# 10-HDoHE

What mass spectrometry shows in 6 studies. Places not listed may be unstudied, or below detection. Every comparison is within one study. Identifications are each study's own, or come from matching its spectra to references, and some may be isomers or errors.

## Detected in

- blood plasma (Homo sapiens) — 2 studies
- heart (Mus musculus) — 1 study
- lung (Mus musculus) — 1 study
- blood plasma (Mus musculus) — 1 study
- colon (Rattus norvegicus) — 1 study
- blood plasma (Rattus norvegicus) — 1 study

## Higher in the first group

- EPA-FFA vs control diet [blood plasma of male F344 Pirc rats]: 1.8-fold (n=7)
- low-dose TP-252 vs control diet [blood plasma of male F344 Pirc rats]: 2.9-fold (n=7)

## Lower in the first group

- EPA-FFA vs control diet [tumor-adjacent normal colon of male F344 Pirc rats]: 2-fold (n=7)
- high-dose TP-252 plus naproxen vs control diet [tumor-adjacent normal colon of male F344 Pirc rats]: 1.8-fold (n=7)